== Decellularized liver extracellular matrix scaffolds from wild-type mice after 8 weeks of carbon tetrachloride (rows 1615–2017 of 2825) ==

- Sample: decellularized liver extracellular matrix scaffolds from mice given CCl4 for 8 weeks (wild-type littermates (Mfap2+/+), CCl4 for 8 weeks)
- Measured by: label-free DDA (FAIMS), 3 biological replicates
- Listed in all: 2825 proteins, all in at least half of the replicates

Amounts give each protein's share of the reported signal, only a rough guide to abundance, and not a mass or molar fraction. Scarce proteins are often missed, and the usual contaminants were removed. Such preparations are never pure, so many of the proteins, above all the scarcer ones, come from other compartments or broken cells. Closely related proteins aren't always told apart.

Rank,Symbol,Share (ppm),Found in,Usual location
1615,Atxn2,24,3/3,
1616,Ndufs6,24,3/3,mitochondrion
1617,Rcc2,24,2/3,nucleus and nucleolus
1618,Psmc1,24,3/3,cytoplasm and nucleus
1619,Zc3h15,24,3/3,cytoplasm and nucleus
1620,Sbds,24,2/3,cytoplasm and nucleus
1621,Nubp1,24,3/3,cytoplasm and nucleus
1622,Pak4,24,3/3,cytoplasm
1623,Atp6v0d1,24,2/3,membrane and lysosome
1624,Mthfd1l,24,3/3,mitochondrion
1625,Mbl1,24,2/3,secreted
1626,RTRAF,24,3/3,nucleus and cytoplasm
1627,Casp3,23,2/3,cytoplasm
1628,Hbs1l,23,3/3,
1629,Hacd3,23,3/3,endoplasmic reticulum
1630,Nap1l4,23,2/3,
1631,Casp6,23,3/3,cytoplasm and nucleus
1632,Psmc4,23,3/3,
1633,Dohh,23,3/3,
1634,Csrp3,23,3/3,nucleus and cytoplasm
1635,Rpl12,23,3/3,cytoplasm
1636,Smarca4,23,3/3,nucleus
1637,Eepd1,23,3/3,
1638,Nampt,23,3/3,nucleus and cytoplasm
1639,Septin8,23,3/3,
1640,Rab3il1,23,2/3,
1641,Mtarc1,23,3/3,
1642,Eif3g,23,3/3,cytoplasm and nucleus
1643,Srrt,23,2/3,nucleus and nucleoplasm
1644,Rps27l,23,2/3,
1645,Anxa11,23,2/3,cytoplasm and melanosome
1646,Rgs10,23,3/3,cytoplasm and cytosol
1647,Hip1,23,3/3,cytoplasm and nucleus
1648,Ces2e,23,2/3,microsome
1649,Ccdc124,23,2/3,cytoplasm and cytoskeleton
1650,Lgals1,23,3/3,secreted and extracellular space
1651,Slc4a1ap,22,3/3,
1652,Map2k3,22,3/3,
1653,Smoc1,22,3/3,
1654,Necap2,22,3/3,cytoplasmic vesicle and clathrin-coated vesicle membrane
1655,Ppp2r1b,22,3/3,
1656,Myo9b,22,2/3,
1657,Akr1a1,22,2/3,cytoplasm and cytosol
1658,Col4a4,22,3/3,secreted and extracellular space
1659,Psmc3,22,3/3,cytoplasm and nucleus
1660,Pebp1,22,2/3,cytoplasm
1661,Snx18,22,2/3,
1662,Ranbp3,22,3/3,cytoplasm and nucleus
1663,Sltm,22,3/3,nucleus
1664,Coq8a,22,3/3,mitochondrion
1665,Stam2,22,2/3,cytoplasm and early endosome membrane
1666,Rraga,22,3/3,cytoplasm and nucleus
1667,Pwp1,22,2/3,nucleus and nucleolus
1668,Morc3,22,2/3,nucleus and nucleoplasm
1669,Atp6v1b2,22,2/3,apical cell membrane and melanosome
1670,Inhbe,22,3/3,secreted
1671,Ctps1,22,3/3,cytoplasm and cytosol
1672,Scfd2,22,3/3,
1673,Adar,22,2/3,cytoplasm and nucleus
1674,Ppp1cb,22,3/3,cytoplasm and nucleus
1675,Ythdc2,22,3/3,cytoplasm and perinuclear region
1676,Ckb,22,3/3,cytoplasm and cytosol
1677,Fermt3,22,2/3,cell projection and podosome
1678,Metap1,22,3/3,cytoplasm
1679,Rpl37a,22,3/3,cytoplasm
1680,Plekha6,22,3/3,
1681,Lrp1,22,3/3,
1682,Gps1,22,2/3,cytoplasm and nucleus
1683,Anxa1,22,2/3,nucleus and cytoplasm
1684,Set,22,3/3,
1685,Ddx50,21,3/3,nucleus and nucleolus
1686,Dkc1,21,3/3,nucleus and nucleolus
1687,Pgm1,21,3/3,
1688,Tars1,21,3/3,cytoplasm
1689,Rps17,21,2/3,cytoplasm and nucleus
1690,Q8C3W1,21,2/3,cytoplasm
1691,Megf6,21,3/3,
1692,Pdcd6,21,3/3,endoplasmic reticulum and cytoplasmic vesicle
1693,Rassf8,21,3/3,
1694,Cpne1,21,3/3,nucleus and cytoplasm
1695,Lama1,21,3/3,secreted and extracellular space
1696,Prdx3,21,2/3,mitochondrion and cytoplasm
1697,Rbm5,21,3/3,nucleus
1698,Grb7,21,3/3,cytoplasm and cell projection
1699,Sgta,21,2/3,cytoplasm and nucleus
1700,Fblim1,21,3/3,cell junction and focal adhesion
1701,S100a4,21,3/3,
1702,Bcl2l13,21,3/3,mitochondrion
1703,Apcs,21,3/3,secreted
1704,Bcas2,21,2/3,nucleus and nucleolus
1705,Gnai3,21,3/3,cytoplasm and cell membrane
1706,Naa16,21,3/3,
1707,Hook3,21,3/3,cytoplasm and cytoskeleton
1708,Pfdn2,21,3/3,nucleus and cytoplasm
1709,Sin3a,21,2/3,nucleus and nucleolus
1710,Coro1c,21,3/3,cell membrane and cell projection
1711,Ube2d3,21,3/3,cell membrane and endosome membrane
1712,Rnase4,21,3/3,
1713,Prpf4,21,3/3,nucleus
1714,Spag9,21,3/3,cytoplasm and perinuclear region
1715,Serpina1b,21,3/3,secreted
1716,Fxr2,21,3/3,
1717,Ankhd1,21,2/3,
1718,Dennd4c,20,2/3,
1719,Rbfox2,20,3/3,nucleus and cytoplasm
1720,Farsb,20,3/3,cytoplasm
1721,Stk3,20,2/3,
1722,Psma2,20,2/3,cytoplasm and nucleus
1723,Txn,20,2/3,nucleus and cytoplasm
1724,Acp5,20,3/3,lysosome
1725,Wbp11,20,3/3,nucleus and cytoplasm
1726,Bzw2,20,3/3,cytoplasm
1727,Thrsp,20,3/3,nucleus and cytoplasm
1728,Pccb,20,3/3,
1729,Mib1,20,3/3,cytoplasm and cytoskeleton
1730,Pih1d1,20,3/3,nucleus
1731,Scrib,20,3/3,cell membrane and cell junction
1732,Stmn1,20,2/3,
1733,Nckap1l,20,2/3,membrane and cytoplasm
1734,Pdpk1,20,3/3,cytoplasm and nucleus
1735,Ube3c,20,3/3,
1736,Prpf40a,20,3/3,
1737,Rab11b,20,2/3,recycling endosome membrane and cytoplasmic vesicle
1738,Ethe1,20,2/3,cytoplasm and nucleus
1739,Stat5b,20,2/3,cytoplasm and nucleus
1740,Sec22b,20,2/3,endoplasmic reticulum and Golgi
1741,Myef2,20,3/3,
1742,Rab3gap2,20,3/3,
1743,Sh3pxd2b,20,3/3,cytoplasm and cell projection
1744,Usp7,20,3/3,
1745,Sh3glb1,20,3/3,cytoplasm and Golgi
1746,Ddb1,19,2/3,cytoplasm and nucleus
1747,Slc25a22,19,3/3,
1748,Chuk,19,3/3,
1749,C8a,19,3/3,secreted and target cell membrane
1750,Abi3,19,3/3,cytoplasm
1751,Fhl2,19,3/3,cytoplasm and nucleus
1752,Slc25a20,19,3/3,mitochondrion
1753,Crnkl1,19,3/3,nucleus
1754,Nub1,19,3/3,nucleus
1755,Rab9a,19,2/3,cell membrane and endoplasmic reticulum
1756,Ugt2b36,19,3/3,
1757,Cmtr1,19,3/3,nucleus
1758,Ppan,19,3/3,nucleus and nucleolus
1759,Lrrc47,19,3/3,
1760,Tax1bp3,19,3/3,cytoplasm and nucleus
1761,Gstm6,19,3/3,
1762,Prkaa1,19,3/3,
1763,Septin10,19,3/3,cytoplasm and cytoskeleton
1764,Gdf15,19,3/3,secreted
1765,Pes1,19,2/3,nucleus and nucleolus
1766,Tmed5,19,2/3,endoplasmic reticulum and Golgi
1767,Arhgef1,19,3/3,cytoplasm and membrane
1768,Ak2,19,2/3,mitochondrion
1769,Pde12,19,2/3,mitochondrion
1770,Rhog,19,3/3,cell membrane
1771,Thsd4,19,3/3,secreted and extracellular space
1772,Pdhx,19,3/3,mitochondrion
1773,Acad9,19,3/3,mitochondrion
1774,Phb2,19,3/3,mitochondrion and cytoplasm
1775,Gm32717,19,3/3,
1776,Arhgap17,19,2/3,
1777,Smu1,19,3/3,cytoplasm and nucleus
1778,Vbp1,19,3/3,cytoplasm and nucleus
1779,Rbm6,18,3/3,
1780,Baz1b,18,2/3,nucleus
1781,Csk,18,2/3,cytoplasm and cell membrane
1782,Prkd2,18,3/3,cytoplasm and cell membrane
1783,Ech1,18,3/3,mitochondrion and peroxisome
1784,Fkbp4,18,2/3,cytoplasm and cytosol
1785,Mocs2,18,3/3,
1786,Ppid,18,2/3,cytoplasm and nucleus
1787,Plrg1,18,3/3,nucleus
1788,Mcm3,18,2/3,nucleus and chromosome
1789,Ube2k,18,3/3,cytoplasm
1790,Sars,18,3/3,
1791,Cdk6,18,2/3,cytoplasm and nucleus
1792,Maff,18,3/3,nucleus
1793,Cpsf7,18,3/3,nucleus and cytoplasm
1794,Abcg2,18,3/3,
1795,Ogt,18,3/3,cytoplasm and nucleus
1796,Prune1,18,3/3,cytoplasm and nucleus
1797,Zwint,18,2/3,nucleus and chromosome
1798,Cul2,18,3/3,nucleus
1799,Serbp1,18,3/3,
1800,Irak4,18,3/3,cytoplasm
1801,Eif3j2,18,2/3,cytoplasm
1802,Nek6,18,3/3,cytoplasm and nucleus
1803,Ube3a,18,3/3,cytoplasm and nucleus
1804,Map4k5,18,3/3,
1805,Lypla2,18,2/3,cytoplasm
1806,Mtfr1l,18,3/3,mitochondrion
1807,Mocs1,17,3/3,
1808,Pten,17,3/3,cytoplasm and nucleus
1809,Gpkow,17,3/3,nucleus
1810,Synj1,17,3/3,cytoplasm and perinuclear region
1811,Scarb1,17,2/3,cell membrane and membrane
1812,Fam107b,17,2/3,
1813,Naa30,17,2/3,cytoplasm and nucleus
1814,Baat,17,2/3,cytoplasm and cytosol
1815,Rpa1,17,3/3,
1816,Crebbp,17,3/3,cytoplasm and nucleus
1817,Gpsm1,17,2/3,
1818,Psmb4,17,3/3,cytoplasm and nucleus
1819,Magi3,17,3/3,
1820,C8g,17,3/3,
1821,Got2,17,2/3,mitochondrion and cell membrane
1822,Ighg2c,17,2/3,
1823,Alcam,17,2/3,
1824,Snx8,17,3/3,
1825,Wdr91,17,2/3,
1826,Nup50,17,3/3,nucleus and nuclear pore complex
1827,Ces3b,17,2/3,endoplasmic reticulum
1828,Fnbp1l,17,2/3,
1829,Cyp2j5,17,2/3,endoplasmic reticulum and microsome membrane
1830,Uggt1,17,3/3,endoplasmic reticulum
1831,Slc26a1,17,2/3,
1832,Gmds,17,2/3,
1833,Atic,17,3/3,cytoplasm and cytosol
1834,Trim3,17,2/3,
1835,Ptms,17,3/3,
1836,Endog,17,3/3,mitochondrion
1837,Ctif,17,2/3,
1838,Limd1,17,3/3,cytoplasm and nucleus
1839,Ankle2,17,3/3,endoplasmic reticulum
1840,Fam98a,17,3/3,
1841,Sgpp1,17,3/3,endoplasmic reticulum and cell membrane
1842,Bcas3,16,3/3,nucleus and cytoplasm
1843,Kynu,16,2/3,cytoplasm and cytosol
1844,Dok2,16,2/3,
1845,Bin2,16,2/3,
1846,Amdhd2,16,2/3,
1847,Gar1,16,3/3,
1848,Brcc3,16,3/3,nucleus and cytoplasm
1849,Dhx36,16,3/3,nucleus and cytoplasm
1850,Myo7a,16,2/3,cytoplasm and cell cortex
1851,Rex1bd,16,3/3,
1852,Plekha5,16,2/3,
1853,Morf4l1,16,3/3,
1854,Tssc4,16,3/3,nucleus and cytoplasm
1855,Rsu1,16,3/3,
1856,Wdfy3,16,3/3,
1857,Rab5b,16,2/3,cell membrane and early endosome membrane
1858,Nfkb2,16,3/3,nucleus and cytoplasm
1859,Mbl2,16,2/3,secreted
1860,Fdxr,16,3/3,mitochondrion
1861,Retsat,16,2/3,
1862,Rnasel,16,3/3,
1863,Eif2s1,16,3/3,cytoplasm and stress granule
1864,Bpnt1,16,3/3,
1865,Mettl13,16,2/3,cytoplasm and nucleus
1866,Snap29,16,2/3,cytoplasm and Golgi
1867,Ktn1,16,3/3,
1868,Htra1,16,3/3,cell membrane and secreted
1869,Arfgef1,16,3/3,cytoplasm and perinuclear region
1870,Txndc9,16,3/3,
1871,Gm4952,16,2/3,mitochondrion
1872,Gsk3a,16,3/3,
1873,Golga3,16,3/3,
1874,G3bp2,16,2/3,cytoplasm and stress granule
1875,Hadh,16,2/3,mitochondrion and nucleus
1876,Specc1,16,2/3,
1877,Sacm1l,16,2/3,endoplasmic reticulum and Golgi
1878,Abca6,16,3/3,Golgi
1879,Rap2c,16,3/3,cytoplasm and recycling endosome membrane
1880,Nfkb1,16,3/3,cytoplasm and nucleus
1881,Huwe1,15,2/3,cytoplasm and nucleus
1882,Ppip5k2,15,3/3,cytoplasm and cytosol
1883,Nudt7,15,3/3,peroxisome
1884,Mov10,15,3/3,cytoplasm and p-body
1885,Chmp1a,15,2/3,cytoplasm and endosome membrane
1886,Sirt2,15,3/3,nucleus and cytoplasm
1887,Eif2ak2,15,2/3,cytoplasm and nucleus
1888,Dcaf11,15,2/3,
1889,Rbms1,15,2/3,nucleus
1890,Slain2,15,3/3,cytoplasm and cytoskeleton
1891,Pa2g4,15,2/3,cytoplasm and nucleus
1892,Rbbp7,15,3/3,nucleus
1893,Timp3,15,3/3,secreted and extracellular space
1894,Txnl1,15,2/3,
1895,Tbca,15,3/3,
1896,Mcat,15,3/3,mitochondrion
1897,Nckap1,15,3/3,cell membrane and cell projection
1898,Gars1,15,2/3,cytoplasm and mitochondrion
1899,Pkp4,15,3/3,
1900,Dpt,15,3/3,secreted and extracellular space
1901,Cnot9,15,3/3,nucleus and cytoplasm
1902,Hmgcs1,15,2/3,cytoplasm
1903,C1qb,15,3/3,secreted and cell surface
1904,Tpm1,15,2/3,
1905,Snap47,15,3/3,
1906,Adss1,15,3/3,cytoplasm and membrane
1907,Tln2,15,3/3,cytoplasm and cell junction
1908,Eif3k,15,2/3,nucleus and cytoplasm
1909,Cyrib,15,2/3,membrane and mitochondrion
1910,Smurf2,15,3/3,nucleus and cytoplasm
1911,Nop56,15,2/3,nucleus and nucleolus
1912,Rps6kb2,15,2/3,
1913,Btf3l4,14,3/3,
1914,Nap1l1,14,3/3,
1915,Mta2,14,3/3,nucleus
1916,Rbm12b1,14,3/3,
1917,Akr1b1,14,3/3,cytoplasm
1918,Nop58,14,3/3,nucleus and nucleolus
1919,Paip1,14,2/3,
1920,Psma4,14,3/3,cytoplasm and nucleus
1921,Dcaf7,14,3/3,cytoplasm and nucleus
1922,Dpysl3,14,2/3,
1923,Diaph2,14,3/3,
1924,Sgk2,14,3/3,cytoplasm and nucleus
1925,Cmbl,14,2/3,cytoplasm and cytosol
1926,Tgfb1i1,14,3/3,cell junction and focal adhesion
1927,Apol9a,14,2/3,
1928,Gjb1,14,2/3,cell membrane and cell junction
1929,Nudt19,14,3/3,peroxisome
1930,Dhrs7,14,2/3,
1931,Serpina7,14,2/3,
1932,Deptor,14,3/3,lysosome
1933,Dlst,14,3/3,mitochondrion and nucleus
1934,Cobl,14,3/3,
1935,Slc2a9,14,2/3,basolateral cell membrane and apical cell membrane
1936,Map4,14,2/3,cytoplasm and cytoskeleton
1937,Bltp3b,14,3/3,cytoplasm and cytosol
1938,Nploc4,14,3/3,cytoplasm and cytosol
1939,Bop1,14,2/3,nucleus and nucleolus
1940,Cwc15,14,2/3,nucleus
1941,Mecr,14,2/3,mitochondrion
1942,Ttc7a,14,2/3,cytoplasm and cell membrane
1943,Dok3,14,2/3,cytoplasm and cell membrane
1944,Ate1,14,2/3,nucleus and cytoplasm
1945,Pbld1,14,3/3,
1946,Macroh2a1,13,2/3,nucleus and chromosome
1947,Wdr37,13,2/3,cytoplasm and nucleus
1948,Nr2c2ap,13,2/3,nucleus
1949,Svep1,13,2/3,secreted and nucleus
1950,Prmt1,13,2/3,
1951,Rpusd3,13,3/3,mitochondrion
1952,Dhx29,13,2/3,cytoplasm
1953,Cpn1,13,2/3,secreted and extracellular space
1954,Ctbp1,13,2/3,
1955,Mix23,13,3/3,
1956,Ddx39a,13,2/3,nucleus and cytoplasm
1957,Cdkn2aip,13,3/3,nucleus and nucleoplasm
1958,Hip1r,13,3/3,cytoplasm and perinuclear region
1959,Herc4,13,2/3,cytoplasm and cytosol
1960,Col8a1,13,2/3,secreted and extracellular space
1961,Hsd3b7,13,2/3,endoplasmic reticulum
1962,Sparc,13,2/3,
1963,Mcm2,13,2/3,nucleus and chromosome
1964,Foxk1,13,3/3,nucleus and cytoplasm
1965,Top1,13,2/3,nucleus and nucleolus
1966,Atrx,13,2/3,nucleus and chromosome
1967,Ripor1,13,2/3,cytoplasm and Golgi
1968,Nr3c1,13,2/3,cytoplasm and nucleus
1969,Ufm1,13,2/3,
1970,Pcbd1,13,3/3,cytoplasm and nucleus
1971,Plcb3,13,3/3,cytoplasm and membrane
1972,Srsf1,13,2/3,
1973,Xrn1,13,3/3,
1974,Sec61a1,13,2/3,endoplasmic reticulum
1975,Lman2,13,2/3,Golgi
1976,Tbc1d5,13,3/3,endosome membrane and cytoplasmic vesicle
1977,Khdrbs3,13,2/3,nucleus
1978,Mcrip1,13,2/3,nucleus and cytoplasm
1979,Cul4a,13,3/3,
1980,Ppl,13,3/3,
1981,Mvk,13,2/3,
1982,Riok3,13,3/3,cytoplasm
1983,Ppa2,13,2/3,mitochondrion
1984,Cpeb4,13,2/3,cytoplasm and cell projection
1985,Icam1,13,3/3,membrane
1986,Map2k4,13,2/3,
1987,Srgap2,13,3/3,cell membrane and cell projection
1988,Gcat,13,3/3,mitochondrion and nucleus
1989,Lrg1,13,2/3,
1990,Luc7l,13,2/3,
1991,Coa6,13,3/3,mitochondrion
1992,Rhpn2,13,3/3,cytoplasm and perinuclear region
1993,Tbce,12,3/3,cytoplasm and cytoskeleton
1994,Scyl2,12,2/3,cytoplasmic vesicle and clathrin-coated vesicle
1995,Pgls,12,2/3,cytoplasm
1996,Ston1,12,2/3,cytoplasm and membrane
1997,Irf2bp1,12,3/3,nucleus
1998,Hspa14,12,2/3,cytoplasm and cytosol
1999,Cyth1,12,2/3,cell membrane and cytoplasm
2000,Msi2,12,2/3,cytoplasm
2001,Mia2,12,2/3,
2002,Kti12,12,3/3,
2003,Tp53bp2,12,2/3,cytoplasm and perinuclear region
2004,Wdfy4,12,2/3,early endosome and endoplasmic reticulum
2005,Slc25a13,12,3/3,mitochondrion
2006,Exoc5,12,3/3,cytoplasm and midbody
2007,Akr1c13,12,2/3,
2008,Dock7,12,3/3,
2009,Slpi,12,2/3,
2010,Rab10,12,3/3,cytoplasmic vesicle membrane and Golgi
2011,Nadk,12,3/3,
2012,Tom1l2,12,3/3,
2013,Immt,12,3/3,mitochondrion
2014,Bccip,12,2/3,nucleus and cytoplasm
2015,Chmp2a,12,2/3,late endosome membrane and cytoplasm
2016,Etnk2,12,3/3,
2017,Ppp1r8,12,3/3,nucleus